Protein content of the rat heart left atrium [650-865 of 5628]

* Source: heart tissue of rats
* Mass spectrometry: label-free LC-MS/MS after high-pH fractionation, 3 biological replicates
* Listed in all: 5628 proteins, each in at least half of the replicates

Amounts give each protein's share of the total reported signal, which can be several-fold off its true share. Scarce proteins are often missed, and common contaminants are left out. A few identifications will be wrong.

gene	protein	amount (ppm)
Ddx5	DEAD (Asp-Glu-Ala-Asp) box helicase 5	210
Col6a2	collagen, type VI, alpha 2	210
Coq6	Ubiquinone biosynthesis monooxygenase COQ6, mitochondrial	210
Serping1	Plasma protease C1 inhibitor	210
C7	complement component 7	210
Pura	purine rich element binding protein A	210
Arcn1	archain 1	210
Pdk1	pyruvate dehydrogenase kinase, isozyme 1	210
Cox7c	Cytochrome c oxidase subunit 7C, mitochondrial	210
Rtcb	RNA 2,3-cyclic phosphate and 5-OH ligase	210
Hnrnph1	heterogeneous nuclear ribonucleoprotein H1	210
Ptpn11	protein tyrosine phosphatase, non-receptor type 11	210
Cyb5r3	cytochrome b5 reductase 3	210
Tpm3	tropomyosin 3	210
Hspa1b	heat shock protein 1A	210
Akr1a1	Aldo-keto reductase family 1 member A1	210
Igf2r	insulin-like growth factor 2 receptor	210
Rpn2	ribophorin II	210
Art3	ADP-ribosyltransferase 3	210
Aldh5a1	aldehyde dehydrogenase 5 family, member A1	210
RGD1306148	expressed sequence AI314180	210
Qdpr	quinoid dihydropteridine reductase	210
Hist1h1b	histone cluster 1, H1b	210
Fkbp1a	FK506 binding protein 1a	210
Hnrnpl	heterogeneous nuclear ribonucleoprotein L	210
Psmb1	proteasome (prosome, macropain) subunit, beta type 1	210
St13	suppression of tumorigenicity 13	200
Utrn	Utrophin	200
Pdia4	protein disulfide isomerase family A, member 4	200
Acy1	aminoacylase 1	200
Auh	Methylglutaconyl-CoA hydratase, mitochondrial	200
Timm13	translocase of inner mitochondrial membrane 13 homolog (yeast)	200
Ppp2ca	Serine/threonine-protein phosphatase 2A catalytic subunit alpha isoform	200
Rps5	ribosomal protein S5	200
Igh-6	Ig gamma-2B chain C region	200
Ank2	ankyrin 2, neuronal	200
Atp6v1a	ATPase, H+ transporting, lysosomal V1 subunit A	200
Lap3	Cytosol aminopeptidase	200
Rpl27	Large ribosomal subunit protein eL27	200
"sept1"	septin 11	200
Rab14	RAB14, member RAS oncogene family	200
Rps3a	Small ribosomal subunit protein eS1	200
Aldh1b1	aldehyde dehydrogenase 1 family, member B1	200
C9	complement component 9	200
Nrap	nebulin-related anchoring protein	200
Vars1	Valine--tRNA ligase	200
Hmces	coatomer protein complex, subunit gamma 1	200
Rars1	Arginine--tRNA ligase, cytoplasmic	200
Ktn1	kinectin 1 (kinesin receptor)	200
Fahd2a	fumarylacetoacetate hydrolase domain containing 2A	200
Rps2	Small ribosomal subunit protein uS5	200
Capza2	capping protein (actin filament) muscle Z-line, alpha 2	200
Ganab	glucosidase, alpha	200
Rab10	RAB10, member RAS oncogene family	200
Pafah1b1	Platelet-activating factor acetylhydrolase IB subunit alpha	200
Cops4	COP9 signalosome subunit 4	200
Dnaja2	DnaJ (Hsp40) homolog, subfamily A, member 2	190
Pde5a	phosphodiesterase 5A, cGMP-specific	190
Serpina4	serpin peptidase inhibitor, clade A (alpha-1 antiproteinase, antitrypsin), member 4	190
Mug2	murinoglobulin 2	190
L2hgdh	L-2-hydroxyglutarate dehydrogenase	190
Pa2g4	proliferation-associated 2G4	190
Psma4	Proteasome subunit alpha type-4	190
Txnrd1	thioredoxin reductase 1	190
Erp44	endoplasmic reticulum protein 44	190
Ppif	peptidylprolyl isomerase F	190
Nexn	nexilin (F actin binding protein)	190
Dst	dystonin	190
Cavin4	Caveolae-associated protein 4	190
L3hypdh	L-3-hydroxyproline dehydratase (trans-)	190
Sec23a	Sec23 homolog A (S. cerevisiae)	190
Paics	Bifunctional phosphoribosylaminoimidazole carboxylase/phosphoribosylaminoimidazole succinocarboxamide synthetase	190
Psma2	Proteasome subunit alpha type-2	190
Qars	similar to glutaminyl-tRNA synthetase	190
Cltb	Clathrin light chain B	190
Ube2n	similar to ubiquitin-conjugating enzyme E2N (homologous to yeast UBC13)	190
Taldo1	Transaldolase	190
Suox	sulfite oxidase	190
Serpina6	Corticosteroid-binding globulin	190
Csrp1	cysteine and glycine-rich protein 1	190
Me3	malic enzyme 3, NADP(+)-dependent, mitochondrial	190
Fkbp3	FK506 binding protein 3	190
Prkcdbp	protein kinase C, delta binding protein	190
"sept3"	septin 2	190
Bckdhb	2-oxoisovalerate dehydrogenase subunit beta, mitochondrial	190
Cul5	cullin 5	190
Ilk	Scaffold protein ILK	190
Fkbp4	Peptidyl-prolyl cis-trans isomerase FKBP4	190
Dnaja4	DnaJ (Hsp40) homolog, subfamily A, member 4	190
RGD1311756	similar to hypothetical protein FLJ20950	190
Psmd13	proteasome (prosome, macropain) 26S subunit, non-ATPase, 13	180
Zyx	zyxin	180
Pfkl	ATP-dependent 6-phosphofructokinase, liver type	180
Hnrnpd	Heterogeneous nuclear ribonucleoprotein D0	180
Snca	synuclein, alpha (non A4 component of amyloid precursor)	180
Cand2	cullin-associated and neddylation-dissociated 2 (putative)	180
Psmb5	proteasome (prosome, macropain) subunit, beta type 5	180
Vtn	vitronectin	180
Pmm2	phosphomannomutase 2	180
Phpt1	phosphohistidine phosphatase 1	180
Kars1	Lysine--tRNA ligase	180
Ctnnb1	catenin (cadherin associated protein), beta 1	180
Gja1	gap junction protein, alpha 1	180
Arpc2	actin related protein 2/3 complex, subunit 2	180
Macf1	microtubule-actin crosslinking factor 1	180
ENSRNOG00000031321	Uncharacterized protein	180
Ppp1r12b	protein phosphatase 1, regulatory subunit 12B	180
Pabpc1	Polyadenylate-binding protein 1	180
Rock2	Rho-associated coiled-coil containing protein kinase 2	180
Anxa4	annexin A4	180
Lman1	lectin, mannose-binding, 1	180
Serpina3n	Serine protease inhibitor A3N	180
ENSRNOG00000049932	Uncharacterized protein	180
Acot7	acyl-CoA thioesterase 7	180
Hnrnpab	heterogeneous nuclear ribonucleoprotein A/B	180
Ephx2	epoxide hydrolase 2, cytoplasmic	180
Sgcb	sarcoglycan, beta (dystrophin-associated glycoprotein)	180
Slc2a4	Solute carrier family 2, facilitated glucose transporter member 4	180
Rplp1	Large ribosomal subunit protein P1	180
Akr1b10	aldo-keto reductase family 1, member B8	180
Clic1	chloride intracellular channel 1	180
Rab1a	RAB1, member RAS oncogene family	180
Rpl14	ribosomal protein L14	180
Ube2l3	ubiquitin-conjugating enzyme E2L 3	170
Eif2s3x	eukaryotic translation initiation factor 2, subunit 3, structural gene Y-linked	170
Gcdh	glutaryl-CoA dehydrogenase	170
Ywhab	14-3-3 protein beta/alpha	170
Arl6ip5	PRA1 family protein 3	170
Vat1	Synaptic vesicle membrane protein VAT-1 homolog	170
Cyb5b	cytochrome b5 type B (outer mitochondrial membrane)	170
Bpgm	2,3-bisphosphoglycerate mutase	170
Stx12	Syntaxin-12	170
Txlnb	taxilin beta	170
Lta4h	Leukotriene A-4 hydrolase	170
Dsg2	desmoglein 2	170
Ank3	ankyrin 3, node of Ranvier (ankyrin G)	170
Ybx1	nuclease-sensitive element-binding protein 1-like	170
Xirp1	xin actin-binding repeat-containing protein 1-like	170
Capn2	Calpain-2 catalytic subunit	170
Eloc	transcription elongation factor B (SIII), polypeptide 1	170
Cndp2	Cytosolic non-specific dipeptidase	170
Naxe	NAD(P)H-hydrate epimerase	170
Xpnpep1	X-prolyl aminopeptidase (aminopeptidase P) 1, soluble	170
Csnk2a1	casein kinase 2, alpha 1 polypeptide	170
Rps6	Small ribosomal subunit protein eS6	170
Cpt1a	Carnitine O-palmitoyltransferase 1, liver isoform	160
Nap1l4	nucleosome assembly protein 1-like 4	160
Stard10	StAR-related lipid transfer (START) domain containing 10	160
Actr3	ARP3 actin-related protein 3 homolog (yeast)	160
Gpd1	glycerol-3-phosphate dehydrogenase 1 (soluble)	160
Psmd12	proteasome (prosome, macropain) 26S subunit, non-ATPase, 12	160
Hsph1	Heat shock protein 105 kDa	160
Rpl15	Large ribosomal subunit protein eL15	160
Cox6a1	cytochrome c oxidase, subunit VIa, polypeptide 1	160
Akr7a2	aldo-keto reductase family 7, member A2 (aflatoxin aldehyde reductase)	160
C5	Complement C5 C5a anaphylatoxin	160
Dcxr	dicarbonyl L-xylulose reductase	160
Cluh	clustered mitochondria (cluA/CLU1) homolog	160
Wars1	Tryptophan--tRNA ligase, cytoplasmic	160
Ap2m1	adaptor-related protein complex 2, mu 1 subunit	160
Gnb2	Guanine nucleotide-binding protein G(I)/G(S)/G(T) subunit beta-2	160
"SEPT8"	septin 7	160
Apoa2	Apolipoprotein A-II	160
Eif3c	Eukaryotic translation initiation factor 3 subunit C	160
Gsta4	glutathione S-transferase alpha 4	160
Grtp1	growth hormone regulated TBC protein 1	160
Tjp1	tight junction protein 1	160
S100a4	Protein S100-A4	160
Rpl17	Large ribosomal subunit protein uL22	160
Mars	methionyl-tRNA synthetase	160
LOC679899	Protein LOC100912386	160
Grpel1	GrpE protein homolog 1, mitochondrial	160
Pdpr	pyruvate dehydrogenase phosphatase regulatory subunit	160
Acad10	acyl-CoA dehydrogenase family, member 10	160
Pyroxd2	pyridine nucleotide-disulphide oxidoreductase domain 2	160
Aldh3a2	aldehyde dehydrogenase 3 family, member A2	160
Cdc42	Cell division control protein 42 homolog	150
Dtna	dystrobrevin, alpha	150
Rps19	40S ribosomal protein S19-like	150
Dync1li1	dynein cytoplasmic 1 light intermediate chain 1	150
Ctsb	cathepsin B	150
Prdx4	peroxiredoxin 4	150
Add1	adducin 1 (alpha)	150
Actn1	actinin, alpha 1	150
Gbe1	glucan (1,4-alpha-), branching enzyme 1	150
Arhgap31	Rho GTPase activating protein 31	150
Matr3	matrin 3	150
Psmd4	proteasome (prosome, macropain) 26S subunit, non-ATPase, 4	150
Hnrnpc	heterogeneous nuclear ribonucleoproteins C1/C2-like	150
Stat3	Signal transducer and activator of transcription 3	150
Serpina3m	serine (or cysteine) proteinase inhibitor, clade A, member 3M	150
Col15a1	collagen, type XV, alpha 1	150
Mapk1	Mitogen-activated protein kinase 1	150
Prkag2	protein kinase, AMP-activated, gamma 2 non-catalytic subunit	150
Serpinf2	serpin peptidase inhibitor, clade F (alpha-2 antiplasmin, pigment epithelium derived factor), member 2	150
Itga7	integrin, alpha 7	150
Aarsd1	Alanyl-tRNA editing protein Aarsd1	150
Uggt1	UDP-glucose:glycoprotein glucosyltransferase 1	150
Cpq	Carboxypeptidase Q	150
Timm44	translocase of inner mitochondrial membrane 44 homolog (yeast)	150
Ckap4	cytoskeleton-associated protein 4	150
Parp1	Poly [ADP-ribose] polymerase 1	150
Prkaa2	protein kinase, AMP-activated, alpha 2 catalytic subunit	150
Ptges2	prostaglandin E synthase 2	150
ENSRNOG00000028021	similar to ribosomal protein S13	150
Gnao1	Guanine nucleotide-binding protein G(o) subunit alpha	150
Numa1	nuclear mitotic apparatus protein 1	150
Rhoa	ras homolog family member A	150
Ppid	peptidylprolyl isomerase D	150
Hars	histidyl-tRNA synthetase	150
Rpl10	ribosomal protein L10	150
Endog	endonuclease G	150
Tmed10	transmembrane emp24-like trafficking protein 10 (yeast)	150
Clybl	Citramalyl-CoA lyase, mitochondrial	150
Pacsin3	protein kinase C and casein kinase substrate in neurons 3	140
Trim55	tripartite motif-containing 55	140